== TG 18:3_30:0 ==

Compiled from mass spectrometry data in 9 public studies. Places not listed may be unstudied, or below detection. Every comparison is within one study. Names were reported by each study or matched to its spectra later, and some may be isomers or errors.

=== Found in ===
blood plasma (Homo sapiens) — 4 studies
blood serum (Homo sapiens) — 1 study
umbilical cord blood plasma (Homo sapiens) — 1 study
blood plasma (Mus musculus) — 1 study
liver (Mus musculus) — 1 study
white adipose tissue (Myotis lucifugus) — 1 study

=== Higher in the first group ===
long-chain triglyceride ketogenic diet vs control diet, in plasma of mice bearing A375 human melanoma xenografts: 5.4× (n=11)
LCT-MCT ketogenic diet vs control diet, in plasma of mice bearing A375 human melanoma xenografts: 3.6× (n=10)
long-chain triglyceride ketogenic diet vs control diet, in plasma of mice bearing WM3000 human melanoma xenografts: 11× (n=12)
LCT-MCT ketogenic diet vs control diet, in plasma of mice bearing WM3000 human melanoma xenografts: 10× (n=12)
long-chain triglyceride ketogenic diet vs control diet, in plasma of mice bearing WM47 human melanoma xenografts: 5.4× (n=7)

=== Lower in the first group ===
chronic 10% CCl4 vs olive oil control, in liver of adult male mice: 2.2× (n=6)